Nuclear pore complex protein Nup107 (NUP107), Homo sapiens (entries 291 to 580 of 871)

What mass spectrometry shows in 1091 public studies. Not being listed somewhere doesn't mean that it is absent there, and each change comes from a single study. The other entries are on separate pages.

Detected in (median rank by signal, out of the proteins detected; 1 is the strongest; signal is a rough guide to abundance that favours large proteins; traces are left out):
- kidney tubular epithelial cells [no. 2000 of 9200 (1 study)]
- NB4 cells [no. 1500 of 4900 (2 studies, 1100 to 1800)]
- HPAF-II cells [no. 1500 of 4900 (1 study)]
- Burkitt lymphoma tumor [no. 1500 of 4900 (1 study)]
- DKFZ-BT66 cells [no. 1600 of 5700 (1 study)]
- BJ-5ta cells [no. 1700 of 6400 (1 study)]
- DKFZ-BT40 cells [no. 1600 of 5600 (1 study)]
- T47D cells [no. 1500 of 4800 (7 studies, 830 to 1900)]
- SK-MEL-28 cells [no. 1800 of 7000 (2 studies, 1700 to 1800)]
- MDA-MB-231 cells [no. 1400 of 4600 (34 studies, middle half 1100 to 1700)]
- 451Lu cells [no. 1300 of 4000 (1 study)]
- iPSC-derived cardioids [no. 1400 of 4600 (1 study)]
- kidney organoids [no. 1400 of 4200 (1 study)]
- HT-1080 cells [no. 1500 of 5000 (5 studies, 740 to 2800)]
- OCI-AML3 cells [no. 1500 of 5100 (2 studies, 1300 to 1800)]
- cholangiocytes [no. 1900 of 7500 (1 study)]
- HBEC3-KT cells [no. 1500 of 4600 (1 study)]
- midbrain organoids [no. 1700 of 6300 (1 study)]
- OE33 cells [no. 1600 of 5500 (1 study)]
- Kasumi-1 cells [no. 1400 of 4500 (3 studies, 1300 to 2200)]
- SK-N-SH cells [no. 1200 of 3300 (1 study)]
- UM-UC-3 cells [no. 1400 of 4100 (2 studies, 1300 to 1400)]
- induced hepatocytes [no. 1700 of 5900 (1 study)]
- SW620 cells [no. 1800 of 6700 (4 studies, 1100 to 2100)]
- SEM cells [no. 2000 of 8100 (1 study)]
- RPMI-8226 cells [no. 1700 of 6200 (2 studies, 1300 to 2100)]
- Caco-2 cells (Homo sapiens with Severe acute respiratory syndrome coronavirus 2) [no. 1500 of 5100 (4 studies, 1100 to 2100)]
- pancreatic cancer cells [no. 1700 of 6300 (3 studies, 780 to 2700)]
- PNT1A cells [no. 1600 of 5300 (1 study)]
- iPSC-derived astrocytes [no. 1800 of 6800 (4 studies, 1600 to 2700)]
- THP-1 cells [no. 1500 of 4800 (17 studies, middle half 1200 to 1900)]
- pericytes (Homo sapiens with Human immunodeficiency virus 1 with Severe acute respiratory syndrome coronavirus 2) [no. 1800 of 6500 (1 study)]
- liver spheroids [no. 1700 of 5900 (1 study)]
- MCF-7 cells [no. 1700 of 5900 (23 studies, middle half 1200 to 2100)]
- skin [no. 1600 of 5200 (3 studies, 1400 to 2700)]
- HepG2 cells [no. 1700 of 5800 (21 studies, middle half 1500 to 2100)]
- H4 cells [no. 1600 of 5100 (1 study)]
- ovarian tumor [no. 1900 of 7300 (3 studies, 1400 to 2200)]
- SK-N-SH cells (Homo sapiens with Japanese encephalitis virus) [no. 1300 of 3200 (1 study)]
- pancreas [no. 1800 of 6200 (3 studies, 1100 to 3600)]
- glioblastoma cells [no. 1800 of 6400 (5 studies, 720 to 4800)]
- MelJuSo cells [no. 1600 of 5000 (2 studies, 1500 to 1700)]
- glioma stem cells [no. 1900 of 7000 (3 studies, 1700 to 4000)]
- OKF6/TERT1 cells [no. 1400 of 4100 (1 study)]
- intestinal epithelial cell monolayers [no. 1700 of 5500 (1 study)]
- kidney tubulointerstitium [no. 1900 of 6800 (1 study)]
- dentate gyrus [no. 1600 of 4900 (1 study)]
- trophoblast stem cells [no. 1600 of 5200 (2 studies, 1300 to 1900)]
- CHLA-266 cells [no. 1200 of 2700 (1 study)]
- hCMEC/D3 cells [no. 1700 of 5500 (2 studies, 1400 to 2000)]
- iPSC-derived cortical neurons [no. 1700 of 5500 (2 studies, 1600 to 1700)]
- pericytes (Homo sapiens with Severe acute respiratory syndrome coronavirus 2) [no. 1800 of 6500 (1 study)]
- enteroids [no. 1800 of 6300 (1 study)]
- astrocytes [no. 1400 of 4000 (3 studies, 990 to 1500)]
- peripheral blood leukocytes [no. 1500 of 4100 (1 study)]
- MEG-01 cells [no. 2000 of 7300 (2 studies)]
- monocyte-derived mature dendritic cells (Homo sapiens with Human alphaherpesvirus 1) [no. 1400 of 3900 (1 study)]
- granulosa cells [no. 1700 of 5200 (2 studies, 1400 to 1900)]
- naive T cells [no. 1700 of 5400 (1 study)]
- OVCAR-8 cells [no. 1800 of 6300 (2 studies, 1200 to 2500)]
- hepatic stellate cells [no. 1900 of 6400 (1 study)]
- brain endothelial cells [no. 2100 of 8500 (1 study)]
- Huh7 cells (Homo sapiens with Severe acute respiratory syndrome coronavirus 2) [no. 1800 of 5900 (2 studies, 1200 to 2400)]
- ARPE-19 cells [no. 1900 of 6600 (2 studies, 1100 to 2600)]
- 2-cell embryo [no. 1800 of 6100 (1 study)]
- NBL-S cells [no. 1500 of 3900 (1 study)]
- umbilical vein endothelial cells [no. 1800 of 5600 (4 studies, 1600 to 2200)]
- mesenchymal stem cells [no. 2000 of 6900 (2 studies, 1100 to 2900)]
- CHP-212 cells [no. 1000 of 1900 (1 study)]
- SK-OV-3 cells [no. 1700 of 4800 (3 studies, 900 to 2000)]
- placental villi [no. 1400 of 3200 (1 study)]
- epithelial cells [no. 1300 of 2900 (1 study)]
- HFF-1 cells (Homo sapiens with Human betaherpesvirus 5) [no. 1700 of 5100 (1 study)]
- H441 cells [no. 2100 of 7600 (3 studies, 2000 to 2100)]
- AMO-1 cells [no. 1700 of 5300 (1 study)]
- HUVEC [no. 1900 of 6500 (5 studies, 1200 to 2400)]
- lung adenocarcinoma cells [no. 2000 of 7100 (2 studies, 1300 to 2800)]
- T cells [no. 1500 of 3900 (6 studies, 1300 to 2000)]
- mobilized peripheral blood CD34+ cells [no. 2200 of 8300 (1 study)]
- H292 cells [no. 980 of 1700 (1 study)]
- AC16 cells [no. 1900 of 6500 (2 studies, 1600 to 2300)]
- U251 cells [no. 1800 of 5400 (3 studies, 1200 to 2000)]
- colon organoids [no. 1800 of 5400 (2 studies, 1400 to 2100)]
- blastocyst [no. 1800 of 5800 (1 study)]
- placental villi (Homo sapiens with Zika virus) [no. 1400 of 3200 (1 study)]
- leukemic stem/progenitor cells [no. 2200 of 7800 (1 study)]
- heart [no. 1100 of 2000 (1 study)]
- endothelial colony forming cells [no. 2200 of 8300 (1 study)]
- HEL cells [no. 1800 of 5500 (1 study)]
- HEK293T cells (Homo sapiens with Severe acute respiratory syndrome coronavirus 2) [no. 1800 of 5200 (1 study)]
- dermal microvascular endothelial cells [no. 2000 of 6700 (2 studies, 1300 to 2700)]
- SK-N-SH cells (Homo sapiens with West Nile virus) [no. 1400 of 3200 (1 study)]
- P12-ICHIKAWA cells [no. 1400 of 3300 (1 study)]
- MOLT-16 cells [no. 1400 of 3400 (1 study)]
- monocyte-derived mature dendritic cells [no. 1500 of 3900 (1 study)]
- colorectal adenoma [no. 1800 of 5200 (2 studies, 1400 to 2100)]
- PEER cells [no. 1400 of 3400 (1 study)]
- aortic endothelial cells [no. 2300 of 8600 (1 study)]
- iPSC-derived midbrain progenitor cells [no. 2000 of 6700 (1 study)]
- induced neurons [no. 1900 of 5900 (5 studies, 1000 to 2900)]
- MFM223 and MDA-MB-231 cells [no. 2100 of 6900 (1 study)]
- mammary xenograft tumor (Homo sapiens with Mus musculus) [no. 2200 of 8100 (1 study)]
- MDA-MB-435 cells [no. 1100 of 2000 (1 study)]
- intrahepatic cholangiocarcinoma cell lines [no. 1300 of 2700 (1 study)]
- Expi293F cells [no. 1500 of 3400 (1 study)]
- telencephalic organoids [no. 1900 of 5900 (1 study)]
- limbal epithelial stem cells [no. 1600 of 4100 (1 study)]
- AGS cells [no. 1800 of 5300 (3 studies, 1500 to 2400)]
- RC-K8 cells [no. 2300 of 7800 (1 study)]
- articular chondrocytes [no. 2200 of 7200 (1 study)]
- bone marrow plasma cells [no. 1800 of 4900 (2 studies, 1400 to 2200)]
- Merkel cell carcinoma xenograft tumor (Homo sapiens with Mus musculus) [no. 2600 of 11000 (1 study)]
- Ramos cells [no. 1700 of 4500 (5 studies, 1400 to 2800)]
- SW480 and SW620 cells [no. 1600 of 3700 (1 study)]
- iPSC-derived endothelial cells [no. 2100 of 6700 (1 study)]
- MRC-5 cells [no. 1800 of 4700 (2 studies, 1100 to 2500)]
- differentiated neural progenitor cells [no. 2000 of 5900 (1 study)]
- BeWo b30 cells [no. 1700 of 4000 (1 study)]
- neurons [no. 2000 of 5800 (1 study)]
- NLF cells [no. 1600 of 3600 (1 study)]
- lung endothelial cells [no. 2400 of 8500 (1 study)]
- SCaBER cells [no. 1900 of 5400 (1 study)]
- Ishikawa cells [no. 1900 of 5400 (2 studies, 1600 to 2300)]
- pancreatic duct-like organoids [no. 1900 of 5200 (2 studies, 1800 to 2000)]
- LN-229 cells [no. 1400 of 2900 (1 study)]
- PeTa cells [no. 1600 of 3700 (1 study)]
- 92-1 cells [no. 1400 of 2900 (1 study)]
- cardiac endothelial cells [no. 2400 of 8400 (1 study)]
- hESC-derived organoids [no. 2200 of 7200 (1 study)]
- Caco-2 cells [no. 1900 of 5200 (5 studies, 1100 to 3400)]
- CCRF-CEM cells [no. 1600 of 3600 (1 study)]
- kidney endothelial cells [no. 2400 of 8500 (1 study)]
- pancreatic stellate cells [no. 1700 of 4200 (1 study)]
- pleura [no. 2000 of 5500 (1 study)]
- esophagus [no. 2000 of 5900 (2 studies, 1500 to 2600)]
- double-positive cells [no. 2000 of 5800 (1 study)]
- N/TERT keratinocytes [no. 1800 of 4700 (1 study)]
- CD3+ T cells [no. 1500 of 3100 (1 study)]
- VCaP cells [no. 2100 of 6300 (2 studies, 1600 to 2600)]
- HSC-6 cells [no. 1500 of 3200 (1 study)]
- RPTEC/TERT1 cells [no. 1500 of 3300 (2 studies, 1300 to 1800)]
- HFF-1 cells [no. 1800 of 4700 (4 studies, 1200 to 2300)]
- OCI-AML2 cells [no. 2000 of 5200 (2 studies, 1400 to 2500)]
- SeAx cells [no. 1600 of 3500 (1 study)]
- ACH-3P cells [no. 1400 of 2600 (1 study)]
- MKL-1 cells (Homo sapiens with Merkel cell polyomavirus) [no. 1700 of 3900 (1 study)]
- hematopoietic stem cells [no. 1600 of 3500 (1 study)]
- dermal lymphatic endothelial cells [no. 1800 of 4600 (1 study)]
- bone marrow stromal stem cells [no. 1600 of 3700 (1 study)]
- SCC-25 cells [no. 1500 of 3300 (1 study)]
- neuroepithelial stem cells [no. 1500 of 3200 (1 study)]
- IMR-90 cells [no. 2400 of 7500 (1 study)]
- endothelial cells [no. 1800 of 4300 (1 study)]
- imBMEP-A cells [no. 1600 of 3500 (1 study)]
- Mast97 cells [no. 2500 of 8700 (1 study)]
- LS174T cells [no. 1900 of 4700 (2 studies, 1700 to 2100)]
- tonsil [no. 1900 of 5000 (1 study)]
- pelvis [no. 2000 of 5400 (1 study)]
- H460 cells [no. 1900 of 4800 (2 studies, 1700 to 2000)]
- monocytes (Homo sapiens with Zika virus) [no. 1500 of 2800 (1 study)]
- H1792 cells [no. 1500 of 2900 (1 study)]
- 143B cells [no. 1900 of 4500 (1 study)]
- SK-MEL-2 cells [no. 2200 of 6600 (1 study)]
- differentiated neurons [no. 1600 of 3200 (1 study)]
- pancreatic cancer cell lines [no. 1600 of 3500 (1 study)]
- monocyte-derived mature dendritic cells (Homo sapiens with Human alphaherpesvirus 2) [no. 1700 of 3900 (1 study)]
- lung tumor [no. 2200 of 6600 (3 studies, 2000 to 2500)]
- Caki-1 cells [no. 1600 of 3400 (1 study)]
- regulatory T cells [no. 1500 of 3100 (1 study)]
- RERF-LC-KJ cells [no. 1600 of 3300 (1 study)]
- WaGa cells (Homo sapiens with Merkel cell polyomavirus) [no. 1800 of 4200 (1 study)]
- tumor [no. 2200 of 6200 (1 study)]
- adipose-derived stem cells [no. 1500 of 3100 (1 study)]
- thoracic aorta [no. 2300 of 6800 (1 study)]
- SK-N-BE(2) cells [no. 2300 of 6600 (2 studies, 1100 to 3400)]
- hepatocytes [no. 2000 of 5200 (2 studies, 1800 to 2200)]
- CD8+ T cells [no. 1400 of 2600 (3 studies, 1100 to 1800)]
- conventional CD4+ T cells [no. 1500 of 3000 (1 study)]
- DLD-1 cells [no. 1700 of 3800 (9 studies, middle half 1500 to 1900)]
- ALL-SIL cells [no. 1600 of 3300 (1 study)]
- SaOS-2 cells [no. 2100 of 5400 (2 studies, 980 to 3200)]
- SW48 cells [no. 1600 of 3400 (1 study)]
- SUIT-2.028 cells [no. 1200 of 1700 (1 study)]
- SNU-387 cells [no. 2200 of 6300 (2 studies, 2100 to 2400)]
- RT-112 cells [no. 1400 of 2600 (2 studies, 1100 to 1800)]
- olfactory mucosa [no. 1600 of 3300 (1 study)]
- liver endothelial cells [no. 2600 of 8400 (1 study)]
- LOUCY cells [no. 1700 of 3600 (1 study)]
- colorectal cancer organoids [no. 2300 of 6300 (2 studies, 1400 to 3100)]
- EBC-1 cells [no. 2400 of 7100 (1 study)]
- prostate cancer organoids [no. 2400 of 7100 (1 study)]
- coronary artery endothelial cells [no. 2000 of 4800 (1 study)]
- RPE1 cells [no. 1800 of 3800 (4 studies, 1500 to 2500)]
- BT12 cells [no. 1400 of 2400 (1 study)]
- HSB-2 cells [no. 1700 of 3300 (1 study)]
- UPMD2 cells [no. 1600 of 3200 (1 study)]
- LPS141 cells [no. 2400 of 6600 (1 study)]
- low-density neutrophils [no. 1600 of 3200 (1 study)]
- ReN-derived astrocytes [no. 1400 of 2300 (1 study)]
- epidermal keratinocytes [no. 1700 of 3400 (2 studies)]
- MCF7-TR cells [no. 1600 of 3100 (1 study)]
- blood outgrowth endothelial cells [no. 2600 of 8300 (1 study)]
- MO3.13 cells [no. 1300 of 2000 (3 studies, 440 to 1600)]
- HGEK-16 gingival keratinocytes (Homo sapiens with Aggregatibacter aphrophilus) [no. 1700 of 3300 (1 study)]
- H4 neuroglioma cells [no. 1700 of 3500 (1 study)]
- ovarian carcinoma [no. 2000 of 4400 (1 study)]
- HD-MB03 cells [no. 1900 of 4300 (2 studies, 1600 to 2300)]
- AsPC-1 cells [no. 2200 of 5300 (2 studies, 1900 to 2400)]
- KM12SM cells [no. 2400 of 6700 (1 study)]
- dermal fibroblasts [no. 2300 of 5800 (7 studies, 550 to 3600)]
- monocytes [no. 1700 of 3400 (2 studies, 1600 to 1800)]
- liver metastasis [no. 2500 of 7000 (1 study)]
- trophectoderm stem cells [no. 1600 of 3000 (1 study)]
- glioblastoma primary cells [no. 1700 of 3200 (1 study)]
- MAST109 cells [no. 2800 of 8700 (1 study)]
- pluripotent stem cell-derived neurons [no. 1900 of 4100 (1 study)]
- renal proximal tubular epithelial cells [no. 2600 of 7500 (1 study)]
- brainstem organoids [no. 1600 of 3000 (1 study)]
- metastatic pancreatic ductal adenocarcinoma tumor [no. 2500 of 7000 (1 study)]
- NCI-H2030 cells [no. 2200 of 5600 (2 studies, 2000 to 2500)]
- A549 cells (Homo sapiens with Severe acute respiratory syndrome coronavirus 2) [no. 1900 of 4100 (4 studies, 1900 to 2100)]
- MNT-1 cells [no. 2300 of 5800 (2 studies, 2100 to 2500)]
- lung [no. 2600 of 7300 (4 studies, 1600 to 3500)]
- KARPAS-45 cells [no. 1800 of 3400 (1 study)]
- kidney [no. 2200 of 5400 (2 studies, 1900 to 2600)]
- kidney cortex [no. 2400 of 6200 (1 study)]
- meibomian gland carcinoma cells [no. 1900 of 3800 (1 study)]
- SUP-T1 cells [no. 1700 of 3100 (1 study)]
- MRC-5 cells (Homo sapiens with Simian adenovirus Y25 with Severe acute respiratory syndrome coronavirus 2) [no. 2400 of 5900 (1 study)]
- blood neutrophils [no. 1900 of 3900 (8 studies, middle half 1300 to 2300)]
- renal proximal tubular epithelial cells (Homo sapiens with BK polyomavirus) [no. 2700 of 7500 (1 study)]
- skull bone marrow [no. 2000 of 4300 (1 study)]
- KGN cells [no. 2000 of 4100 (3 studies, 1400 to 2100)]
- HK-2 cells [no. 2100 of 4600 (2 studies, 1800 to 2400)]
- KCNR cells [no. 2900 of 8700 (1 study)]
- myospheres [no. 1500 of 2500 (1 study)]
- CuFi-5 cells [no. 1900 of 3700 (1 study)]
- ACHN cells [no. 1800 of 3400 (1 study)]
- PC-3 and PC-3M cells [no. 1600 of 2600 (1 study)]
- Huh7 xenograft tumor (Homo sapiens with Mus musculus) [no. 2100 of 4400 (1 study)]
- foreskin fibroblasts [no. 2700 of 7200 (1 study)]
- pancreatic tumor [no. 2800 of 8200 (2 studies, 2500 to 3200)]
- placenta barrier model [no. 2600 of 7000 (1 study)]
- BxPC-3 cells [no. 1800 of 3400 (2 studies)]
- exocrine pancreas [no. 2400 of 5800 (2 studies, 2300 to 2500)]
- THP-1 macrophages [no. 2200 of 4900 (7 studies, 1600 to 3200)]
- lung microvascular endothelial cells [no. 2100 of 4600 (1 study)]
- bone marrow leukemic blasts [no. 1500 of 2200 (1 study)]
- KM12C cells [no. 2600 of 6800 (1 study)]
- pelvis bone marrow [no. 2300 of 5500 (1 study)]
- activated CD4+ T cells [no. 1900 of 3400 (1 study)]
- bone marrow mesenchymal progenitor cells [no. 1900 of 3500 (1 study)]
- nasal mucosa [no. 2000 of 4000 (1 study)]
- transplanted colon organoids [no. 2200 of 4700 (1 study)]
- colon goblet cells [no. 2600 of 6800 (1 study)]
- pancreatic neuroendocrine neoplasm [no. 2700 of 7000 (1 study)]
- UMRC-2 cells [no. 1600 of 2400 (1 study)]
- HMy2.C1R cells [no. 2800 of 7700 (1 study)]
- iPSC-derived dopaminergic neurons [no. 3000 of 8800 (1 study)]
- skin-derived mast cells [no. 2100 of 4100 (1 study)]
- SiHa cells (Homo sapiens with Human papillomavirus type 16) [no. 2000 of 3900 (1 study)]
- honeycomb cyst airway [no. 1900 of 3500 (1 study)]
- Purkinje cells [no. 1900 of 3400 (1 study)]
- temporal cortex [no. 2400 of 5300 (1 study)]
- iPSC-derived macrophages [no. 2400 of 5300 (3 studies, 2200 to 2600)]
- 2102Ep cells [no. 1800 of 3200 (1 study)]
- SW1710 cells [no. 1600 of 2500 (1 study)]
- hTERT-BJ-5ta fibroblasts [no. 1600 of 2300 (1 study)]
- A549-ACE2 cells (Homo sapiens with Severe acute respiratory syndrome-related coronavirus) [no. 2500 of 5700 (1 study)]
- HFF-1 cells (Homo sapiens with Monkeypox virus) [no. 1800 of 3000 (1 study)]
- neural stem cell spheroids [no. 1700 of 2600 (1 study)]
- SK-MEL-239 cells [no. 2300 of 4700 (1 study)]
- UPMM3 cells [no. 1900 of 3200 (1 study)]
- coronary artery smooth muscle cells [no. 2100 of 4000 (1 study)]
- HGEK-16 gingival keratinocytes (Homo sapiens with Aggregatibacter aphrophilus with Aggregatibacter actinomycetemcomitans) [no. 1900 of 3300 (1 study)]
- luminal progenitor cells [no. 2500 of 5800 (1 study)]
- meninges [no. 1900 of 3100 (1 study)]
- pancreatic islets [no. 2400 of 5200 (2 studies, 2400 to 2500)]
- oral squamous cell carcinoma [no. 2300 of 4600 (1 study)]
- HGEK-16 gingival keratinocytes [no. 1900 of 3100 (1 study)]
- monocyte-derived macrophages [no. 2500 of 5700 (6 studies, 86 to 3500)]
- induced regulatory T cells [no. 2000 of 3500 (1 study)]
- urothelial cells (Homo sapiens with BK polyomavirus) [no. 2900 of 7500 (1 study)]
- colorectal tumor [no. 3000 of 8000 (2 studies, 2100 to 3900)]
- bone marrow mesenchymal stromal cells [no. 2300 of 4800 (2 studies, 2000 to 2700)]
- microglia [no. 2900 of 7200 (1 study)]
- intestine [no. 1700 of 2600 (1 study)]
- brain organoids (Homo sapiens with Oropouche virus) [no. 2500 of 5200 (1 study)]
- breast [no. 2800 of 6600 (2 studies, 2600 to 2900)]
- WPMY-1 cells [no. 1900 of 3100 (1 study)]